**Glu-Ile**

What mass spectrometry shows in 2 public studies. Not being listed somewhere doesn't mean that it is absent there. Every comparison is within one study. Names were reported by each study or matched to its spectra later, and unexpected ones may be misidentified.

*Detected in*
* jejunum lumen (Homo sapiens); 1 study
* blood plasma (Homo sapiens); 1 study
* cultured cells (Veillonella parvula); 1 study
* feces (microbial community with Homo sapiens); 1 study

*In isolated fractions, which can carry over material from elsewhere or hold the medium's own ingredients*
* cultured cells, culture medium (Veillonella parvula); 1 study